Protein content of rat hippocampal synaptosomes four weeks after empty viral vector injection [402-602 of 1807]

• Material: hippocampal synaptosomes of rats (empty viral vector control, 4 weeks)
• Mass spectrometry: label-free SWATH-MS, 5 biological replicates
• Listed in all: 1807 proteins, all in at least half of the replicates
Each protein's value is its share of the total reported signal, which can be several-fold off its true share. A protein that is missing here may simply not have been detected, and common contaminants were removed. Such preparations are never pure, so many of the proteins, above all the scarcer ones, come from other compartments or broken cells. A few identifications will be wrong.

402. Oat, Ornithine aminotransferase, mitochondrial: 0.048%
403. Ak1, Adenylate kinase isoenzyme 1: 0.048%
404. Dlg2, Disks large homolog 2: 0.048%
405. Erp29, Endoplasmic reticulum resident protein 29: 0.047%
406. A0A0H2UHS7: 0.047%
407. Chchd3, Coiled-coil-helix-coiled-coil-helix domain containing 3: 0.047%
408. Rogdi, Protein rogdi homolog: 0.047%
409. A0A0U1RVI9: 0.047%
410. Agk, Acylglycerol kinase, mitochondrial: 0.047%
411. D4AE00: 0.047%
412. Usp5, Ubiquitin carboxyl-terminal hydrolase: 0.047%
413. Gria1, Glutamate receptor 1: 0.047%
414. Ube2n, Ubiquitin-conjugating enzyme E2 N: 0.046%
415. Septin8, Septin: 0.046%
416. Septin6, Septin: 0.046%
417. Septin11, Septin: 0.046%
418. Gdap1l1, Ganglioside-induced differentiation-associated protein 1-like 1: 0.046%
419. Rasal1, RAS protein activator like 1: 0.046%
420. Echs1, Enoyl-CoA hydratase, mitochondrial: 0.046%
421. Plcb1, 1-phosphatidylinositol 4,5-bisphosphate phosphodiesterase beta-1: 0.046%
422. Oxr1, Oxidation resistance protein 1: 0.046%
423. Hspa4, Heat shock 70 kDa protein 4: 0.046%
424. Ehd3, EH domain-containing protein 3: 0.045%
425. Nipsnap1, Nipsnap homolog 1: 0.045%
426. LOC100361259, 60S ribosomal protein L13: 0.045%
427. Anxa7, Annexin: 0.045%
428. P4hb, Protein disulfide-isomerase: 0.045%
429. Gad2, Glutamate decarboxylase 2: 0.045%
430. Wfs1, Wolframin ER transmembrane glycoprotein: 0.045%
431. Stx1a, Syntaxin-1A: 0.044%
432. M0R3V7: 0.044%
433. Rpl10a, Large ribosomal subunit protein uL1: 0.044%
434. Erc2, ERC protein 2: 0.044%
435. Ptprz1, Receptor-type tyrosine-protein phosphatase zeta: 0.044%
436. Atp6v1f, V-type proton ATPase subunit F: 0.044%
437. Atad3a, ATPase family AAA domain-containing protein 3A: 0.044%
438. Sh3glb2, Endophilin-B2: 0.043%
439. Actn2, Actinin alpha 2: 0.043%
440. Q6IRF8: 0.043%
441. ENSRNOG00000065686, EF-hand domain-containing protein: 0.043%
442. Negr1, Neuronal growth regulator 1: 0.043%
443. Stxbp5, Syntaxin-binding protein 5: 0.043%
444. Ncam2, Neural cell adhesion molecule 2: 0.043%
445. Cyb5r3, NADH-cytochrome b5 reductase 3: 0.042%
446. Ndufb4, NADH dehydrogenase [ubiquinone] 1 beta subcomplex subunit 4: 0.042%
447. B5DFI9: 0.042%
448. Hibadh, 3-hydroxyisobutyrate dehydrogenase, mitochondrial: 0.042%
449. Por, NADPH--cytochrome P450 reductase: 0.042%
450. Prxl2a, Peroxiredoxin-like 2A: 0.042%
451. Arl8b, ADP-ribosylation factor-like protein 8B: 0.042%
452. Sec22b, Vesicle-trafficking protein SEC22b: 0.042%
453. Asrgl1, Isoaspartyl peptidase/L-asparaginase: 0.042%
454. Ndufa7, NADH dehydrogenase [ubiquinone] 1 alpha subcomplex subunit 7: 0.041%
455. Plppr4, Phospholipid phosphatase-related protein type 4: 0.041%
456. Slc6a1, Sodium- and chloride-dependent GABA transporter 1: 0.041%
457. Rac1, Ras-related C3 botulinum toxin substrate 1: 0.041%
458. Homer1, Homer protein homolog 1: 0.041%
459. Slc6a17, Sodium-dependent neutral amino acid transporter SLC6A17: 0.041%
460. Rps3, Small ribosomal subunit protein uS3: 0.041%
461. Slc25a1, Tricarboxylate transport protein, mitochondrial: 0.041%
462. Acsbg1, Long-chain-fatty-acid--CoA ligase ACSBG1: 0.041%
463. Gdi2, Rab GDP dissociation inhibitor beta: 0.041%
464. Pacs1, Phosphofurin acidic cluster sorting protein 1: 0.04%
465. Pdk2, Protein-serine/threonine kinase: 0.04%
466. Arpc5, Actin-related protein 2/3 complex subunit 5: 0.04%
467. Nceh1, Neutral cholesterol ester hydrolase 1: 0.04%
468. Gk, glycerol kinase: 0.04%
469. Hapln4, Hyaluronan and proteoglycan link protein 4: 0.04%
470. Arhgef2, Rho guanine nucleotide exchange factor 2: 0.04%
471. F7EPE0: 0.04%
472. Q76GL9: 0.04%
473. Rps4x, 40S ribosomal protein S4: 0.04%
474. Rala, Ras-related protein Ral-A: 0.039%
475. Lactb, Serine beta-lactamase-like protein LACTB, mitochondrial: 0.039%
476. Rpl8, Large ribosomal subunit protein uL2: 0.039%
477. Synpr, Synaptoporin: 0.039%
478. A0A0G2K8Q8: 0.039%
479. Dpysl5, Dihydropyrimidinase-related protein 5: 0.039%
480. Ap3d1, AP-3 complex subunit delta-1: 0.039%
481. Uchl1, Ubiquitin carboxyl-terminal hydrolase isozyme L1: 0.039%
482. Cadm4, Cell adhesion molecule 4: 0.038%
483. Rtn3, Reticulon-3: 0.038%
484. Pcbp2, Pcbp2 protein: 0.038%
485. Add3, Gamma-adducin: 0.038%
486. Caskin1, CASK interacting protein 1: 0.038%
487. Mtch1, Mitochondrial carrier homolog 1: 0.038%
488. Agap3, ArfGAP with GTPase domain, ankyrin repeat and PH domain 3: 0.038%
489. Ddx1, ATP-dependent RNA helicase DDX1: 0.038%
490. Rtn4, Reticulon: 0.038%
491. Plxna4, Plexin-A4: 0.038%
492. Cd59, CD59 glycoprotein: 0.038%
493. HBB2, Hemoglobin subunit beta-2: 0.038%
494. Bsg, Basigin: 0.038%
495. Gna11, Guanine nucleotide-binding protein subunit alpha: 0.037%
496. Cox5a, Cytochrome c oxidase subunit 5A, mitochondrial: 0.037%
497. Eif4a2, Eukaryotic initiation factor 4A-II: 0.037%
498. Lrrc59, Leucine-rich repeat-containing protein 59: 0.037%
499. Bdh1, D-beta-hydroxybutyrate dehydrogenase, mitochondrial: 0.037%
500. Ddt, D-dopachrome decarboxylase: 0.037%
501. Phf24, PHD finger protein 24: 0.037%
502. Kpnb1, Importin subunit beta-1: 0.037%
503. Snd1, Staphylococcal nuclease domain-containing protein 1: 0.037%
504. Aifm1, Apoptosis-inducing factor 1, mitochondrial: 0.037%
505. Rpl7, Large ribosomal subunit protein uL30: 0.037%
506. Txn, Thioredoxin: 0.036%
507. A0A0G2K4X8: 0.036%
508. A0A0H2UI38: 0.036%
509. Rufy3, Protein RUFY3: 0.036%
510. Git1, GIT ArfGAP 1: 0.036%
511. Hnrnpk, Heterogeneous nuclear ribonucleoprotein K: 0.036%
512. F1LZX7: 0.036%
513. Eps15l1, Epidermal growth factor receptor substrate 15-like 1: 0.036%
514. Cacng8, Voltage-dependent calcium channel gamma-8 subunit: 0.036%
515. Etfa, Electron transfer flavoprotein subunit alpha, mitochondrial: 0.036%
516. Rpl26, Large ribosomal subunit protein uL24: 0.036%
517. Stx12, Syntaxin-12: 0.036%
518. Bin1, Myc box-dependent-interacting protein 1: 0.036%
519. Q5XIM0: 0.036%
520. Ndufb8, NADH dehydrogenase [ubiquinone] 1 beta subcomplex subunit 8, mitochondrial: 0.035%
521. Cpne4, Copine-4: 0.035%
522. Ppid, Peptidyl-prolyl cis-trans isomerase D: 0.035%
523. M0R416: 0.035%
524. Rps5, Small ribosomal subunit protein uS7: 0.035%
525. Slc27a1, long-chain-fatty-acid--CoA ligase: 0.035%
526. Atp2b4, Plasma membrane calcium-transporting ATPase 4: 0.035%
527. Dync1h1, Cytoplasmic dynein 1 heavy chain 1: 0.035%
528. Ppib, Peptidyl-prolyl cis-trans isomerase B: 0.035%
529. Hsd17b4, Peroxisomal multifunctional enzyme type 2: 0.035%
530. Clasp2, CLIP-associating protein 2: 0.035%
531. Pfkl, ATP-dependent 6-phosphofructokinase, liver type: 0.035%
532. Q499Q4: 0.035%
533. Tagln3, Transgelin-3: 0.034%
534. Slc17a7, Vesicular glutamate transporter 1: 0.034%
535. Slc30a3, Probable proton-coupled zinc antiporter SLC30A3: 0.034%
536. Ctbp1, C-terminal binding protein 1: 0.034%
537. Sccpdh, Saccharopine dehydrogenase-like oxidoreductase: 0.034%
538. G3V964: 0.034%
539. Stoml2, Stomatin-like protein 2, mitochondrial: 0.034%
540. Arl15, ADP-ribosylation factor-like protein 15: 0.034%
541. Pcyox1, Prenylcysteine oxidase 1: 0.034%
542. Pi4ka, Phosphatidylinositol 4-kinase alpha: 0.034%
543. Pcca, Propionyl-CoA carboxylase alpha chain, mitochondrial: 0.034%
544. Vamp2, Vesicle-associated membrane protein 2: 0.034%
545. Arhgdia, Rho GDP-dissociation inhibitor 1: 0.034%
546. Ykt6, Synaptobrevin homolog YKT6: 0.033%
547. Slc4a4, Anion exchange protein: 0.033%
548. Arpc5l, Actin-related protein 2/3 complex subunit 5-like protein: 0.033%
549. Prkca, Protein kinase C: 0.033%
550. Akr1a1, Aldo-keto reductase family 1 member A1: 0.033%
551. Aldh7a1, Alpha-aminoadipic semialdehyde dehydrogenase: 0.033%
552. Fis1, Mitochondrial fission 1 protein: 0.033%
553. Alg2, Alpha-1,3/1,6-mannosyltransferase ALG2: 0.033%
554. Aldh9a1, 4-trimethylaminobutyraldehyde dehydrogenase: 0.033%
555. Ndrg3, Protein NDRG3: 0.032%
556. Nherf1, Na(+)/H(+) exchange regulatory cofactor NHE-RF1: 0.032%
557. Rgs7, Regulator of G-protein signaling 7: 0.032%
558. Gna13, Guanine nucleotide-binding protein subunit alpha-13: 0.032%
559. Agap2, Arf-GAP with GTPase, ANK repeat and PH domain-containing protein 2: 0.032%
560. Dync1li1, Dynein light intermediate chain: 0.032%
561. Bpnt1, 3'(2'),5'-bisphosphate nucleotidase 1: 0.031%
562. Prkcsh, Glucosidase 2 subunit beta: 0.031%
563. Ppp3cb, Serine/threonine-protein phosphatase 2B catalytic subunit beta isoform: 0.031%
564. Tmem11, Transmembrane protein 11: 0.031%
565. Gphn, Gephyrin: 0.031%
566. Pafah1b2, Platelet-activating factor acetylhydrolase IB subunit alpha2: 0.031%
567. Rps7, Small ribosomal subunit protein eS7: 0.031%
568. Cacna2d3, Voltage-dependent calcium channel subunit alpha-2/delta-3: 0.031%
569. Hepacam, Hepatic and glial cell adhesion molecule: 0.03%
570. Pa2g4, Proliferation-associated protein 2G4: 0.03%
571. Ppp1r9b, Neurabin-2: 0.03%
572. Sirt2, NAD-dependent protein deacetylase: 0.03%
573. Mrpl37, Large ribosomal subunit protein mL37: 0.03%
574. Mtx2, Metaxin 2: 0.03%
575. Rpl11, Large ribosomal subunit protein uL5: 0.03%
576. Crat, Carnitine O-acetyltransferase: 0.03%
577. Mtcl3, MTCL family member 3: 0.03%
578. Lap3, Cytosol aminopeptidase: 0.03%
579. Gnas, Guanine nucleotide-binding protein G(s) subunit alpha isoforms short: 0.029%
580. Rab1A, Ras-related protein Rab-1A: 0.029%
581. Mtdh, Protein LYRIC: 0.029%
582. Rps8, Small ribosomal subunit protein eS8: 0.029%
583. Slc2a3, Solute carrier family 2, facilitated glucose transporter member 3: 0.029%
584. Q3KRF2: 0.029%
585. Myh10, Myosin-10: 0.029%
586. Ddost, Dolichyl-diphosphooligosaccharide--protein glycosyltransferase 48 kDa subunit: 0.029%
587. Mapre1, Microtubule-associated protein RP/EB family member 1: 0.029%
588. Rab21, Ras-related protein Rab-21: 0.029%
589. Uqcrb, Cytochrome b-c1 complex subunit 7: 0.029%
590. Mt-co1, Cytochrome c oxidase subunit 1: 0.029%
591. Marcks, Myristoylated alanine-rich C-kinase substrate: 0.029%
592. Syt12, Synaptotagmin-12: 0.029%
593. Septin2, Septin-2: 0.028%
594. Pfn1, Profilin-1: 0.028%
595. Fscn1, Fascin: 0.028%
596. Ctnna2, Catenin alpha-2: 0.028%
597. Park7, Parkinson disease protein 7 homolog: 0.028%
598. D3ZHX3: 0.028%
599. Ndufa5, NADH dehydrogenase [ubiquinone] 1 alpha subcomplex subunit 5: 0.028%
600. Adam22, ADAM metallopeptidase domain 22: 0.028%
601. Actn1, Actinin, alpha 1: 0.028%
602. Timm50, Mitochondrial import inner membrane translocase subunit TIM50: 0.028%